# Proteins in spontaneously fermented lentil protein isolate

A lentil (Lens culinaris) protein isolate was left to ferment spontaneously, so only the microorganisms already present in the material grew in it. The whole fermented product was analysed, which captures both lentil seed proteins and proteins of the native microbial community. Len c 1 is the major lentil allergen and belongs to the 7S vicilin family of seed storage proteins.

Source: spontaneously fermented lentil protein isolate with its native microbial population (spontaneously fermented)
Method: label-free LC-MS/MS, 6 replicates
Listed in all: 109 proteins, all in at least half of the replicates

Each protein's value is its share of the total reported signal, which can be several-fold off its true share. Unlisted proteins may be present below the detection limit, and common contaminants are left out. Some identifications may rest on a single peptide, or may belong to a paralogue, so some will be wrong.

| rank | gene or accession | accession | name | matched species | amount (%) | detected in |
| --- | --- | --- | --- | --- | --- | --- |
| 1 | cvc | Q9M3X8 | Convicilin (Fragment) OS | Lens culinaris | 37 | 6/6 |
| 2 | P13918 | P13918 | Vicilin | Pisum sativum | 20 | 6/6 |
| 3 | Q84UI1 | Q84UI1 | Allergen Len c 1.0101 (Fragment) OS | Lens culinaris | 18 | 6/6 |
| 4 | Q84UI0 | Q84UI0 | Allergen Len c 1.0102 (Fragment) OS | Lens culinaris | 7 | 6/6 |
| 5 | Q40117 | Q40117 | Vicilin type C (Fragment) OS | Lens culinaris | 5.2 | 6/6 |
| 6 | Q93WH6 | Q93WH6 | Lectin | Lens culinaris | 1.7 | 6/6 |
| 7 | P02870 | P02870 | Lectin | Lens culinaris | 1.7 | 6/6 |
| 8 | A0A173G7D5 | A0A173G7D5 | Lectin OS | Lens culinaris | 1.7 | 6/6 |
| 9 | Q8VXF2 | Q8VXF2 | Lectin | Lens culinaris | 1.7 | 6/6 |
| 10 | STS1 | A0A0S2I5L9 | Stachyose synthase 1 OS | Lens culinaris | 1.5 | 6/6 |
| 11 | EF1a | A0A3G1VTJ5 | Elongation factor 1-alpha OS | Lens culinaris | 0.53 | 6/6 |
| 12 | A0A0F7SUV9 | A0A0F7SUV9 | Histone H2A OS | Phaffia rhodozyma | 0.4 | 6/6 |
| 13 | LOC102592694 | K7WNY2 | Glyceraldehyde-3-phosphate dehydrogenase OS | Solanum tuberosum | 0.32 | 6/6 |
| 14 | HYH03_000449 | A0A835YJ82 | Histone H4 OS | Edaphochlamys debaryana | 0.26 | 6/6 |
| 15 | Sl20.1shsp | K7VKA6 | 17.6 kD class I small heat shock protein OS | Solanum tuberosum | 0.23 | 6/6 |
| 16 | P27481 | P27481 | Linoleate 9S-lipoxygenase | Phaseolus vulgaris | 0.16 | 6/6 |
| 17 | PER1 | A2SZW8 | 1-Cys peroxiredoxin PER1 | Zea mays | 0.15 | 6/6 |
| 18 | CANTEDRAFT_112445 | G3AX77 | Ubiquitin-like domain-containing protein OS | Candida tenuis | 0.12 | 6/6 |
| 19 | A0A650DRR7 | A0A650DRR7 | Phosphoglycerate kinase (Fragment) OS | Lens culinaris | 0.11 | 6/6 |
| 20 | HSP70-1 | P22953 | Heat shock 70 kDa protein 1 | Arabidopsis thaliana | 0.072 | 6/6 |
| 21 | UGP | Q9LKG7 | UTP--glucose-1-phosphate uridylyltransferase | Astragalus penduliflorus | 0.069 | 6/6 |
| 22 | Cyp1 | Q8W171 | Peptidyl-prolyl cis-trans isomerase 1 | Glycine max | 0.068 | 6/6 |
| 23 | NliqN6_0761 | A0A8H3TP00 | Histone H2A OS | Naganishia liquefaciens | 0.064 | 6/6 |
| 24 | P02264 | P02264 | Histone H2A | Oncorhynchus mykiss | 0.064 | 6/6 |
| 25 | PSEUBRA_SCAF1g00517 | V5EWU2 | Histone H2A OS | Kalmanozyma brasiliensis | 0.063 | 6/6 |
| 26 | C0HJQ3 | C0HJQ3 | Histone H2A | Acipenser gueldenstaedtii | 0.063 | 6/6 |
| 27 | gap | P24750 | Glyceraldehyde-3-phosphate dehydrogenase | Atlantibacter hermannii | 0.056 | 6/6 |
| 28 | MRH4 | Q6BV94 | ATP-dependent RNA helicase MRH4, mitochondrial | Debaryomyces hansenii | 0.051 | 6/6 |
| 29 | ROK1 | Q1E306 | ATP-dependent RNA helicase ROK1 | Coccidioides immitis | 0.051 | 6/6 |
| 30 | rpl35 | K7VPG7 | 60S ribosomal protein L35 OS | Solanum tuberosum | 0.049 | 6/6 |
| 31 | LOC102580084 | K7XKP4 | 60S ribosomal protein L10 OS | Solanum tuberosum | 0.049 | 5/6 |
| 32 | D0EYG8 | D0EYG8 | Glucose-1-phosphate adenylyltransferase OS | Lens culinaris | 0.045 | 6/6 |
| 33 | A0A0F7SJ49 | A0A0F7SJ49 | Class iii adh enzyme OS | Phaffia rhodozyma | 0.039 | 5/6 |
| 34 | eEF1Bbeta | Q6SZ89 | Translational elongation factor 1 subunit Bbeta OS | Pisum sativum | 0.039 | 6/6 |
| 35 | W97_02436 | R7YN28 | Molecular chaperone HtpG OS | Coniosporium apollinis | 0.038 | 6/6 |
| 36 | BTJ68_11529 | A0A1Z5SST3 | Heat shock protein SSB1 OS | Hortaea werneckii | 0.037 | 6/6 |
| 37 | D0861_00665 | A0A3M7G2V5 | non-chaperonin molecular chaperone ATPase | Hortaea werneckii | 0.037 | 6/6 |
| 38 | BTJ68_00718 | A0A1Z5TTJ9 | Heat shock protein SSB1 OS | Hortaea werneckii | 0.036 | 6/6 |
| 39 | SSB2 | P40150 | Ribosome-associated molecular chaperone SSB2 | Saccharomyces cerevisiae | 0.036 | 6/6 |
| 40 | JL09_g3211 | A0A099NXV2 | Heat shock protein SSA2 | Pichia kudriavzevii | 0.035 | 3/6 |
| 41 | SSB1 | Q876N3 | Ribosome-associated molecular chaperone SSB | Candida glabrata | 0.035 | 6/6 |
| 42 | W97_08103 | R7Z3R8 | Aldo-keto reductase AKR13 OS | Coniosporium apollinis | 0.033 | 6/6 |
| 43 | LOC102596607 | K7WP02 | ADP/ATP translocase OS | Solanum tuberosum | 0.033 | 6/6 |
| 44 | A0A343KJC2 | A0A343KJC2 | Defensin 5 OS | Lens culinaris | 0.032 | 6/6 |
| 45 | CANTEDRAFT_113889 | G3B4T6 | 40S ribosomal protein S23 OS | Candida tenuis | 0.031 | 6/6 |
| 46 | A0A3G1VTN9 | A0A3G1VTN9 | Actin OS | Lens culinaris | 0.031 | 6/6 |
| 47 | atpD | A5VSE1 | ATP synthase subunit beta | Brucella ovis | 0.03 | 6/6 |
| 48 | D3GC07 | D3GC07 | Ferritin OS | Jatropha curcas | 0.03 | 6/6 |
| 49 | RHTO_00789 | M7WXB6 | Molecular chaperone HtpG OS | Rhodotorula toruloides | 0.028 | 6/6 |
| 50 | RHOBADRAFT_65013 | A0A194S4I5 | HATPase_c domain-containing protein OS | Rhodotorula graminis | 0.028 | 6/6 |
| 51 | rpl1101 | P0CT77 | Large ribosomal subunit protein uL5A | Schizosaccharomyces pombe | 0.026 | 6/6 |
| 52 | GY4 | P02858 | Glycinin G4 | Glycine max | 0.025 | 5/6 |
| 53 | RPL11A | P0C0W9 | Large ribosomal subunit protein uL5A | Saccharomyces cerevisiae | 0.024 | 6/6 |
| 54 | K7VPA4 | K7VPA4 | Ribosomal protein L24 OS | Solanum tuberosum | 0.022 | 6/6 |
| 55 | DHAR1 | Q9FWR4 | Glutathione S-transferase DHAR1, mitochondrial | Arabidopsis thaliana | 0.021 | 6/6 |
| 56 | RAN1 | P41916 | GTP-binding nuclear protein Ran-1 | Arabidopsis thaliana | 0.021 | 6/6 |
| 57 | metE | A1TYT7 | 5-methyltetrahydropteroyltriglutamate--homocysteine methyltransferase | Marinobacter nauticus | 0.02 | 4/6 |
| 58 | RAN-A1 | P41918 | GTP-binding nuclear protein Ran-A1 | Nicotiana tabacum | 0.02 | 6/6 |
| 59 | TDH1 | M5EQB0 | Glyceraldehyde-3-phosphate dehydrogenase OS | Malassezia sympodialis | 0.019 | 5/6 |
| 60 | LOC102600463 | K7WTX4 | 60S ribosomal protein L12 OS | Solanum tuberosum | 0.019 | 6/6 |
| 61 | yghA | P0AG84 | Uncharacterized oxidoreductase YghA | Escherichia coli | 0.017 | 6/6 |
| 62 | BTJ68_01752 | A0A1Z5TQZ3 | WW domain-containing protein OS | Hortaea werneckii | 0.016 | 6/6 |
| 63 | F5HFR3 | F5HFR3 | Uncharacterized protein OS |  | 0.015 | 4/6 |
| 64 | RPL12A | P0CX53 | Large ribosomal subunit protein uL11A | Saccharomyces cerevisiae | 0.015 | 6/6 |
| 65 | rpl-12 | Q9C285 | Large ribosomal subunit protein uL11 | Neurospora crassa | 0.014 | 6/6 |
| 66 | HG537_0A04690 | A0A7H9HPJ1 | Peptidyl-prolyl cis-trans isomerase OS | Torulaspora globosa | 0.014 | 6/6 |
| 67 | A1Q1_02276 | J5T1X5 | Malate dehydrogenase OS | Trichosporon asahii | 0.014 | 6/6 |
| 68 | I9W82_000816 | A0A8H7ZJZ7 | GRX1 | Candida metapsilosis | 0.013 | 6/6 |
| 69 | K7VKD3 | K7VKD3 | Fructokinase-like protein OS | Solanum tuberosum | 0.013 | 6/6 |
| 70 | A0A5P2U9A2 | A0A5P2U9A2 |  |  | 0.013 | 6/6 |
| 71 | SEC4 | O42819 | Ras-related protein SEC4 | Candida glabrata | 0.013 | 6/6 |
| 72 | AB675_9504 | A0A0N1HCW7 | Elongation factor 1-beta OS | Cyphellophora attinorum | 0.012 | 5/6 |
| 73 | K7WJT8 | K7WJT8 | Fructokinase OS | Solanum tuberosum | 0.012 | 6/6 |
| 74 | LOC102593836 | K7WU45 | Fructokinase 3 OS | Solanum tuberosum | 0.012 | 6/6 |
| 75 | MPUL0D02120 | A0A4P6XQ57 | Ribosomal protein S15P/S13E OS | Metschnikowia aff. | 0.012 | 5/6 |
| 76 | TPI | Q12574 | Triosephosphate isomerase | Coprinopsis cinerea | 0.012 | 4/6 |
| 77 | pepA | A8G6E3 | Probable cytosol aminopeptidase | Prochlorococcus marinus | 0.011 | 6/6 |
| 78 | JCGZ_21914 | D2D961 | S18.A ribosomal protein OS | Jatropha curcas | 0.011 | 6/6 |
| 79 | LOC102589020 | K7XKT7 | UDP-arabinopyranose mutase OS | Solanum tuberosum | 0.0098 | 4/6 |
| 80 | yhxD | P40398 | Uncharacterized oxidoreductase YhxD | Bacillus subtilis | 0.0097 | 5/6 |
| 81 | pepA | Q0I816 | Probable cytosol aminopeptidase | Synechococcus sp. | 0.0097 | 6/6 |
| 82 | atpD | A6LQH6 | ATP synthase subunit beta | Clostridium beijerinckii | 0.0094 | 6/6 |
| 83 | atpA | P22477 | ATP synthase subunit alpha | Alkalihalophilus pseudofirmus | 0.0087 | 4/6 |
| 84 | LOX1.1 | P38414 | Linoleate 9S-lipoxygenase | Lens culinaris | 0.0085 | 5/6 |
| 85 | KNAG0M00570 | J7RDF3 | Glutathione peroxidase OS | Huiozyma naganishii | 0.0084 | 6/6 |
| 86 | atpA | A6VL59 | ATP synthase subunit alpha | Actinobacillus succinogenes | 0.008 | 4/6 |
| 87 | GLYI-11 | Q948T6 | Lactoylglutathione lyase | Oryza sativa | 0.008 | 4/6 |
| 88 | pepA | Q7U8Q1 | Probable cytosol aminopeptidase | Parasynechococcus marenigrum | 0.0078 | 6/6 |
| 89 | SAR1A | O04266 | Small COPII coat GTPase SAR1A | Brassica campestris | 0.0075 | 5/6 |
| 90 | H2Z065 | H2Z065 | 78 kDa glucose-regulated protein OS | Ciona savignyi | 0.0071 | 6/6 |
| 91 | SAR1B | O04267 | Small COPII coat GTPase SAR1B | Brassica campestris | 0.0058 | 6/6 |
| 92 | A0A650DX15 | A0A650DX15 | 2-Cys peroxiredoxin BAS1 (Fragment) OS | Lens culinaris | 0.0055 | 5/6 |
| 93 | H1X69_19570 | A0A7W2HVW5 | Bifunctional aldolase/short-chain dehydrogenase OS | Streptomyces griseoaurantiacus | 0.0053 | 5/6 |
| 94 | sar1 | A1CRG9 | Small COPII coat GTPase sar1 | Aspergillus clavatus | 0.0052 | 5/6 |
| 95 | RPS13 | P05756 | Small ribosomal subunit protein uS15 | Saccharomyces cerevisiae | 0.0048 | 5/6 |
| 96 | rbcL | A0A023INB0 | Ribulose bisphosphate carboxylase large chain OS | Lens culinaris | 0.0047 | 4/6 |
| 97 | A7Y7E4 | A7Y7E4 | Heat shock protein OS | Stylosanthes hamata | 0.0045 | 6/6 |
| 98 | I2JW33 | I2JW33 | Ribosomal protein s14 OS |  | 0.0042 | 6/6 |
| 99 | GF14F | Q06967 | 14-3-3-like protein GF14-F | Oryza sativa | 0.0041 | 4/6 |
| 100 | rps1401 | P0CT56 | Small ribosomal subunit protein uS11A | Schizosaccharomyces pombe | 0.004 | 6/6 |
| 101 | HSP70 | P16394 | Heat shock 70 kDa protein | Bremia lactucae | 0.0034 | 3/6 |
| 102 | K7VPG0 | K7VPG0 | Eukaryotic translation initiation factor 5A OS | Solanum tuberosum | 0.0032 | 4/6 |
| 103 | hag | Q05203 | Flagellin | Halalkalibacterium halodurans | 0.0032 | 4/6 |
| 104 | atpD1 | Q3J431 | ATP synthase subunit beta 1 | Cereibacter sphaeroides | 0.0026 | 4/6 |
| 105 | MSYG_2345 | M5E5H3 | Similar to S.cerevisiae protein GCY1 (Glycerol dehydrogenase) OS | Malassezia sympodialis | 0.0023 | 5/6 |
| 106 | rad25 | P42657 | Checkpoint signal transducer rad25 | Schizosaccharomyces pombe | 0.0021 | 3/6 |
| 107 | BiP | Q9HG01 | Endoplasmic reticulum chaperone BiP | Pichia angusta | 0.0021 | 5/6 |
| 108 | atpD | A8ZUA1 | ATP synthase subunit beta | Desulfosudis oleivorans | 0.0015 | 4/6 |
| 109 | clpB | Q7A6G6 | Chaperone protein ClpB | Staphylococcus aureus | 0.00082 | 3/6 |

The top of the list consists of 7S storage globulins: convicilin, vicilin and fragments of the Len c 1 allergen, with several lectins and stachyose synthase just below them. Further down, a notable set of fungal-type chaperones appears (SSB and SSA Hsp70s and HtpG), together with histones and ribosomal proteins, several of them matched to microbes. Species names attached to the microbial proteins come from sequence matches and may indicate relatives rather than the actual organisms.